**Steroid dehydrogenase (APZ42_017868) in Daphnia magna [A0A0P5QQD6]**

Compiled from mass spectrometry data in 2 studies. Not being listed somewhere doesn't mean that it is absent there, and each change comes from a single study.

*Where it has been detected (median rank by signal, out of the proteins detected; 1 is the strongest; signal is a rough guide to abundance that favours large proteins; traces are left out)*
gut — #940 of 5000 (1 study)
whole organism — #900 of 2300 (1 study)
whole body — #1500 of 4400 (1 study)